EARS2 Nondiscriminating glutamyl-tRNA synthetase EARS2, mitochondrial, Homo sapiens (entries 1 to 290 of 580)

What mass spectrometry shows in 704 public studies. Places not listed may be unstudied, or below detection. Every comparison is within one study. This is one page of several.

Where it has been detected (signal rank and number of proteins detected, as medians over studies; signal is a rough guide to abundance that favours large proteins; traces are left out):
  right ventricle myocardium | #450 of 2600 (1 study)
  skeletal muscle | #670 of 4200 (5 studies, 130 to 2300)
  intrahepatic cholangiocarcinoma cell lines | #790 of 2700 (1 study)
  liver spheroids | #1200 of 5900 (1 study)
  Huh7 cells (Homo sapiens with Severe acute respiratory syndrome coronavirus 2) | #1500 of 7600 (1 study)
  skin tumor | #1400 of 6500 (1 study)
  perirhinal cortex | #1200 of 4900 (1 study)
  heart left ventricle | #1300 of 5500 (3 studies, 500 to 1400)
  proximal tubular epithelial cells | #1400 of 6400 (1 study)
  skeletal muscle fibers | #780 of 1800 (3 studies, 540 to 1600)
  SW1710 cells | #930 of 2500 (1 study)
  differentiated neural progenitor cells | #1400 of 5900 (1 study)
  H9 embryonic stem cells | #1300 of 4600 (1 study)
  right atrium | #1400 of 5200 (2 studies, 1100 to 1700)
  Flp-In T-REx 293 cells | #1800 of 8300 (1 study)
  SF188 cells | #1000 of 2800 (1 study)
  NCI-H929 cells | #1900 of 8500 (1 study)
  CA1 region of hippocampus | #1500 of 5300 (1 study)
  Mast97 cells | #1900 of 8700 (1 study)
  HEK293T cells (Homo sapiens with Severe acute respiratory syndrome coronavirus 2) | #1500 of 5200 (1 study)
  A549 cells (Homo sapiens with Human adenovirus C serotype 5) | #1500 of 5600 (1 study)
  293T cells | #1800 of 7600 (1 study)
  293T cells (Homo sapiens with Severe acute respiratory syndrome coronavirus 2) | #1800 of 7600 (1 study)
  trophectoderm-like cells | #2000 of 8600 (1 study)
  OMM2.3 cells | #1300 of 3300 (1 study)
  SW1463 cells | #2000 of 8600 (1 study)
  kidney tubulointerstitium | #1800 of 6800 (1 study)
  PEO1 cells | #1800 of 6300 (1 study)
  MAST109 cells | #2100 of 8700 (1 study)
  A549-ACE2 cells | #1700 of 5700 (3 studies, 1400 to 2900)
  MM.1S cells | #1800 of 6800 (5 studies, 1700 to 3300)
  prostate tumor orthograft (Homo sapiens with Mus musculus) | #1200 of 3000 (1 study)
  KCNR cells | #2100 of 8700 (1 study)
  LNCaP cells | #1800 of 6000 (7 studies, 400 to 2200)
  A549-ACE2 cells (Homo sapiens with Severe acute respiratory syndrome coronavirus 2) | #1700 of 5700 (3 studies, 1400 to 3100)
  A549-hACE2 cells | #1900 of 6700 (1 study)
  left atrium | #1700 of 5300 (1 study)
  A549-hACE2 cells (Homo sapiens with Severe acute respiratory syndrome coronavirus 2) | #1900 of 6700 (1 study)
  Huh7 cells (Homo sapiens with MERS coronavirus) | #1900 of 6900 (1 study)
  HepG2 cells | #1800 of 6200 (19 studies, middle half 1300 to 2300)
  SK-MEL-28 cells | #1900 of 7000 (2 studies, 1900 to 2000)
  bladder cancer cell lines | #1600 of 4900 (1 study)
  N/TERT-1 keratinocytes | #1900 of 6900 (1 study)
  Huh7 cells (Homo sapiens with SARS coronavirus) | #1900 of 6500 (1 study)
  entorhinal cortex | #1600 of 4800 (1 study)
  giant cell tumor of bone cells | #2000 of 7000 (1 study)
  OE33 cells | #1800 of 5500 (1 study)
  LS1034 cells | #2100 of 7900 (1 study)
  pancreas | #1600 of 4500 (5 studies, 1100 to 4200)
  left ventricle | #1700 of 5000 (5 studies, 1400 to 2400)
  soleus muscle | #1500 of 3600 (1 study)
  UPMM3 cells | #1400 of 3200 (1 study)
  BT-549 cells | #2100 of 7200 (2 studies, 2000 to 2200)
  WM239A cells | #2100 of 7200 (1 study)
  Ewing sarcoma cells | #2100 of 7300 (1 study)
  HD-MB03 cells | #1600 of 4300 (2 studies, 1000 to 2200)
  prostate tumor xenograft | #960 of 1500 (1 study)
  HAP1 cells | #2100 of 7100 (11 studies, middle half 1500 to 2700)
  JJN-3 cells | #2300 of 8400 (1 study)
  jejunal enteroids | #2100 of 6700 (1 study)
  iPSC-derived macrophages | #2400 of 9100 (1 study)
  temporal cortex | #1800 of 4800 (2 studies, 1500 to 2000)
  BE(2)-C cells | #2200 of 7400 (1 study)
  induced hepatocytes | #2000 of 5900 (1 study)
  cervical squamous cell carcinoma cells | #2100 of 6300 (1 study)
  Calu-3 cells | #2300 of 7400 (2 studies, 1900 to 2600)
  OCI-Ly1 cells | #2300 of 7900 (1 study)
  pancreatic cancer cells | #2000 of 5900 (2 studies, 820 to 3200)
  vertebra bone marrow | #1900 of 5400 (1 study)
  MDA-MB-435 cells | #1200 of 2000 (1 study)
  osteosarcoma cells | #2200 of 7100 (1 study)
  KM12C cells | #2200 of 6800 (1 study)
  A549 cells (Homo sapiens with Influenza A virus) | #2200 of 7100 (4 studies, 1800 to 3600)
  UPMD2 cells | #1500 of 3200 (1 study)
  occipital artery | #1700 of 4200 (1 study)
  UM-UC-3 cells | #1500 of 3100 (1 study)
  LS180 cells | #2800 of 11000 (1 study)
  ovarian clear cell carcinoma cells | #2100 of 6100 (1 study)
  cancer cell lines | #2300 of 6900 (2 studies, 1900 to 2600)
  hippocampal graft (Homo sapiens with Mus musculus) | #2400 of 7600 (1 study)
  PSN1 cells | #2600 of 8900 (1 study)
  NCI-H660 cells | #2700 of 9500 (1 study)
  LNCaP AI cells | #2300 of 6700 (1 study)
  prostate cancer cells | #2500 of 8400 (2 studies, 2100 to 2900)
  prefrontal cortex | #2600 of 8500 (1 study)
  kidney | #1900 of 4500 (3 studies, 1900 to 2100)
  cultured cancer cells | #2600 of 8300 (1 study)
  left atrial appendage | #1300 of 2200 (1 study)
  U2OS cells | #2300 of 6700 (11 studies, middle half 2100 to 2800)
  CD4+ T cells | #2500 of 7700 (1 study)
  A2780 cells | #2400 of 7300 (3 studies, 1300 to 2700)
  pelvis | #2100 of 5400 (1 study)
  A549 cells | #2300 of 6700 (22 studies, middle half 2000 to 2600)
  K029A cells | #2300 of 6600 (1 study)
  Purkinje cells | #1700 of 3400 (1 study)
  IMR-90 cells | #2500 of 7500 (1 study)
  SU.86.86 cells | #2600 of 7900 (1 study)
  interventricular septum | #2100 of 5400 (1 study)
  Ewing sarcoma xenograft tumors (Homo sapiens with Mus musculus) | #2200 of 5600 (1 study)
  UPMM2 cells | #1600 of 3000 (1 study)
  T-REx-293 cells | #2700 of 8900 (1 study)
  dentate gyrus | #2000 of 4900 (1 study)
  cultured breast cell line | #2400 of 6900 (1 study)
  cultured adipocytes | #2300 of 6000 (1 study)
  MDA-MB-415 cells | #1900 of 4000 (1 study)
  temporal artery | #1900 of 4200 (1 study)
  HT-29 cells | #2600 of 7500 (5 studies, 2300 to 4200)
  iPSC-derived neural cells | #2700 of 8300 (1 study)
  A431 cells | #2600 of 7900 (3 studies, 1400 to 2800)
  left ventricle myocardium | #1600 of 2700 (2 studies, 1400 to 1700)
  T24 cells | #2600 of 7700 (2 studies, 2400 to 2800)
  A673 cells | #2300 of 5900 (2 studies, 2100 to 2500)
  CD8+ CAR-T cells | #2400 of 6400 (1 study)
  MFM223 and MDA-MB-231 cells | #2500 of 6900 (1 study)
  MCF-7 cells | #2400 of 6400 (19 studies, middle half 2100 to 2600)
  HSC-6 cells | #1700 of 3200 (1 study)
  embryoid bodies | #2500 of 7200 (1 study)
  gastric cancer cell lines | #2600 of 7500 (1 study)
  D283 Med cells | #2900 of 9600 (1 study)
  KM12SM cells | #2500 of 6700 (1 study)
  exocrine pancreas | #2300 of 5800 (2 studies, 2000 to 2600)
  iPSC-derived cardiac cells | #2500 of 6800 (1 study)
  OVCAR-8 cells | #2500 of 6600 (1 study)
  MDA-MB-468 cells | #2800 of 8800 (2 studies, 2600 to 3100)
  Calu-3 cells (Homo sapiens with Severe acute respiratory syndrome coronavirus 2) | #2600 of 7400 (4 studies, 2200 to 2800)
  bone marrow mesenchymal stem cells | #2300 of 5500 (2 studies, 2100 to 2400)
  A-498 cells | #2600 of 7400 (1 study)
  CHME3 cells | #1900 of 3800 (1 study)
  VCaP cells | #2600 of 7100 (1 study)
  OV231 cells | #2600 of 7200 (1 study)
  neural progenitor cells | #2600 of 7500 (2 studies, 2300 to 3000)
  hepatocytes | #2000 of 4100 (5 studies, 1500 to 2400)
  fibroblasts (Homo sapiens with Human betaherpesvirus 5) | #2500 of 6900 (1 study)
  myocardium | #1600 of 2800 (1 study)
  pancreatic islets | #2300 of 5800 (2 studies, 1600 to 3100)
  RH36 cells | #2000 of 4300 (1 study)
  induced pluripotent stem cells | #2700 of 7700 (15 studies, middle half 2000 to 3100)
  1321N1 cells | #3200 of 11000 (1 study)
  NB1 cells | #2900 of 8300 (2 studies, 2500 to 3200)
  liver | #2200 of 4800 (16 studies, middle half 1700 to 2700)
  T47D cells | #2200 of 4700 (4 studies, 1300 to 2500)
  UMRC-2 cells | #1500 of 2400 (1 study)
  U-87 MG cells | #2700 of 7400 (3 studies, 1900 to 2900)
  colon cancer cells | #2500 of 6100 (1 study)
  TT cells | #2800 of 8100 (1 study)
  cancer-associated fibroblasts | #2600 of 6700 (2 studies, 2500 to 2700)
  BLM cells | #2800 of 7700 (1 study)
  iPSC-derived endothelial cells | #2600 of 6700 (1 study)
  skin | #2300 of 5300 (2 studies, 920 to 3700)
  mesenchymal stem cells | #2500 of 6300 (1 study)
  kidney cortex | #2500 of 6200 (1 study)
  patient-derived tumoroids | #2600 of 6600 (1 study)
  A549 cells (Homo sapiens with Severe acute respiratory syndrome coronavirus 2) | #2000 of 4100 (4 studies, 1300 to 3100)
  QBI-293 cells | #2700 of 7000 (1 study)
  MCF10A cells | #2600 of 6800 (6 studies, 1600 to 3800)
  exocrine pancreas parenchyma | #2500 of 5900 (1 study)
  HL-60 cells | #2400 of 5700 (3 studies, 2300 to 3700)
  EA.hy926 cells | #2900 of 7900 (2 studies, 2700 to 3100)
  osteoblasts | #2700 of 7100 (1 study)
  diffuse intrinsic pontine glioma cells | #1900 of 3300 (1 study)
  GSC456 glioblastoma stem cells | #2700 of 7000 (1 study)
  HCT116 cells | #2600 of 6500 (20 studies, middle half 2300 to 2700)
  heart | #2200 of 4300 (2 studies, 2000 to 2300)
  breast tumor | #2200 of 4600 (3 studies, 1600 to 2400)
  fibroblasts | #2800 of 7300 (3 studies, 2800 to 3100)
  HPAC cells | #2600 of 6100 (1 study)
  RKO cells | #2700 of 6500 (6 studies, 2300 to 4200)
  HBLAK cells | #1600 of 2400 (1 study)
  RD cells | #2900 of 7700 (2 studies, 2400 to 3400)
  Hs 578T cells | #2500 of 5800 (1 study)
  SCaBER cells | #2400 of 5400 (1 study)
  VL-17A cells | #2600 of 6100 (1 study)
  BT12 cells | #1600 of 2400 (1 study)
  KM12L4a cells | #2500 of 5600 (1 study)
  pluripotent stem cells | #2500 of 5600 (1 study)
  neural stem cells | #3100 of 8400 (2 studies, 2900 to 3300)
  adipocytes | #2100 of 3700 (2 studies, 1600 to 2500)
  GP2d cells | #2700 of 6200 (1 study)
  hippocampus | #2200 of 4200 (3 studies, 1400 to 2600)
  bone marrow plasma cells | #2400 of 4900 (2 studies)
  SW620 cells | #2800 of 6800 (3 studies, 2700 to 5100)
  MelJuSo cells | #2800 of 6700 (1 study)
  SK-N-BE(2) cells | #2800 of 6600 (2 studies, 2500 to 3100)
  AsPC-1 cells | #2500 of 5300 (2 studies, 2200 to 2900)
  H1299 cells | #3000 of 7500 (2 studies, 2800 to 3200)
  kidney tubular epithelial cells | #3300 of 9200 (1 study)
  cortical organoids | #2700 of 6100 (1 study)
  KM12 cells | #2300 of 4300 (1 study)
  OVCAR-3 cells | #3300 of 8700 (2 studies, 2900 to 3600)
  KURAMOCHI cells | #2500 of 5100 (1 study)
  MEL202 R625G-DEG cells | #3100 of 7900 (1 study)
  lung tumor | #2900 of 6800 (2 studies, 2100 to 3700)
  HMC3 cells | #3200 of 8100 (2 studies, 2300 to 4000)
  HepAD38 cells | #2300 of 4400 (1 study)
  medulloblastoma tumor | #3200 of 8300 (1 study)
  Panc 10.05 cells | #2600 of 5500 (1 study)
  451Lu cells | #2200 of 4000 (1 study)
  H4 cells | #2500 of 5100 (1 study)
  skin organoid epidermis | #3000 of 7100 (1 study)
  medulloblastoma | #3100 of 7700 (2 studies, 3100 to 3200)
  adrenal gland | #3000 of 6900 (2 studies, 2900 to 3100)
  Caco-2 cells | #2800 of 6000 (4 studies, 2700 to 3300)
  Caco-2 cells (Homo sapiens with Severe acute respiratory syndrome coronavirus 2) | #2600 of 5200 (3 studies, 2200 to 3300)
  RPMI-8226 cells | #2800 of 6200 (2 studies, 2500 to 3200)
  NCI-H1568 cells | #3000 of 7200 (1 study)
  MCF7 and T47D cells | #3100 of 7400 (1 study)
  melanoma | #3100 of 7400 (2 studies, 2400 to 3800)
  A375 cells | #2800 of 6100 (9 studies, middle half 2700 to 3000)
  iPSC-derived cardiomyocytes | #2900 of 6400 (4 studies, 2400 to 3300)
  hESC-derived organoids | #3100 of 7200 (1 study)
  HaCaT cells | #3300 of 8400 (3 studies, 2600 to 3900)
  fibroblasts (Homo sapiens with Murine respirovirus) | #3100 of 7300 (1 study)
  SW480 cells | #3000 of 6900 (7 studies, 2300 to 5300)
  iPS cells | #3100 of 7100 (2 studies, 3000 to 3200)
  MUTZ-3 cells | #2400 of 4200 (1 study)
  JHOC-5 cells | #3000 of 6900 (2 studies, 2600 to 3400)
  cerebral organoids | #2500 of 4700 (3 studies, 1000 to 3700)
  HEK293 cells | #3100 of 7100 (31 studies, middle half 2500 to 3400)
  IGROV1 cells | #2600 of 5200 (1 study)
  embryonic stem cells | #3300 of 8000 (4 studies, 1700 to 3700)
  DAOY cells | #3100 of 7000 (1 study)
  lymphoma cell lines | #3500 of 9100 (1 study)
  organotypic epidermis | #3000 of 6700 (1 study)
  NALM-6 cells | #3300 of 8100 (1 study)
  middle temporal gyrus | #2100 of 3200 (1 study)
  SH-SY5Y cells | #3300 of 8000 (10 studies, middle half 2500 to 4300)
  cerebral cortex | #2800 of 5600 (3 studies, 2400 to 2900)
  HT-1080 cells | #3400 of 8200 (3 studies, 3200 to 3600)
  MV4-11 cells | #3200 of 7400 (3 studies, 2600 to 3600)
  NCI-H2030 cells | #2800 of 5600 (2 studies, 2500 to 3100)
  pericytes | #3000 of 6500 (1 study)
  1BR3-hTERT cells | #3200 of 7400 (1 study)
  EBC-1 cells | #3200 of 7100 (1 study)
  SiHa cells (Homo sapiens with Human papillomavirus type 16) | #2400 of 3900 (1 study)
  THP-1 cells | #2900 of 6000 (7 studies, 1700 to 4500)
  Huh7 cells | #3300 of 7500 (8 studies, middle half 2200 to 3700)
  SK-N-BE(2)-C cells | #2600 of 4700 (1 study)
  Flp-In 293 cells | #3300 of 7700 (1 study)
  brain | #2800 of 5500 (2 studies, 2000 to 3700)
  22Rv1 cells | #2900 of 6000 (5 studies, 2400 to 3400)
  HEK293T cells | #3000 of 6300 (29 studies, middle half 2100 to 3500)
  Panc-1 cells | #3100 of 6600 (5 studies, 1900 to 4400)
  iPSC-derived astrocytes (Homo sapiens with JC polyomavirus) | #3300 of 7600 (1 study)
  iPSC-derived astrocytes | #3100 of 6800 (3 studies, 1800 to 3500)
  CD4+ CAR-T cells | #2700 of 5100 (1 study)
  valve interstitial cells | #3300 of 7600 (1 study)
  skull bone marrow | #2500 of 4300 (1 study)
  primary hepatocytes | #2800 of 5400 (2 studies, 2700 to 3000)
  KYSE-270 cells | #3500 of 8300 (1 study)
  midbrain organoids | #3100 of 6300 (1 study)
  colorectal cancer organoids | #3100 of 6300 (2 studies)
  patient-derived glioblastoma cells | #2500 of 4100 (1 study)
  sensorimotor cortex | #2200 of 3200 (1 study)
  dermal microvascular endothelial cells | #3100 of 6500 (1 study)
  NCI-H292 cells | #3000 of 6000 (1 study)
  U1 cells (Homo sapiens with Human immunodeficiency virus 1) | #3100 of 6400 (1 study)
  cardiac organoids | #2800 of 5200 (2 studies, 1900 to 3800)
  THP-1 macrophages (Homo sapiens with Vaccinia virus) | #3300 of 7200 (1 study)
  NCI-H1975 cells | #3500 of 7900 (1 study)
  AML cells | #3100 of 6200 (2 studies, 2900 to 3200)
  mobilized peripheral blood CD34+ cells | #3600 of 8300 (1 study)
  JeKo-1 cells | #2900 of 5500 (1 study)
  acute myeloid leukemia cells | #2600 of 4300 (1 study)
  GAMG cells | #3300 of 7000 (2 studies, 2900 to 3700)
  ES-2 cells | #2700 of 4800 (1 study)
  MIA PaCa-2 cells | #3200 of 6500 (6 studies, 2000 to 4100)
  tumor pericytes | #3000 of 5600 (1 study)
  iPSC-derived cardioids | #2700 of 4600 (1 study)
  MOLT-4 cells | #2800 of 5000 (1 study)
  K562 cells | #3200 of 6500 (18 studies, middle half 2900 to 3600)
  MD55A3 cells | #3500 of 7700 (1 study)
  OECM-1 cells | #3300 of 6700 (1 study)
  parietal cortex | #2400 of 3700 (1 study)
  retinal pigment epithelium | #3400 of 7100 (1 study)
  A549-ACE2 cells (Homo sapiens with Severe acute respiratory syndrome-related coronavirus) | #3000 of 5700 (1 study)
  hepatocyte spheroids | #2400 of 3700 (1 study)
  anterior lens capsule | #3000 of 5500 (1 study)
  HUVEC | #3700 of 8500 (3 studies, 3700 to 5400)
  lentoid bodies | #3800 of 8700 (1 study)
  HFFF2 cells (Homo sapiens with Human betaherpesvirus 5) | #3300 of 6800 (1 study)
  stem cell-derived cerebral organoids | #3000 of 5600 (1 study)
  colon organoids | #3500 of 7500 (1 study)
  OV81.2 cells | #3400 of 7200 (1 study)
  iPSC-derived neurons | #3500 of 7500 (4 studies, 2400 to 3700)
  DKFZ-BT66 cells | #3100 of 5700 (1 study)
  iPSC-derived myoblasts | #3100 of 5700 (1 study)
  mesangial cells | #3300 of 6800 (1 study)
  induced neurons | #3500 of 7600 (3 studies, 2600 to 3900)
  colorectal tumor | #4000 of 10000 (1 study)
  vertebra | #3100 of 5700 (1 study)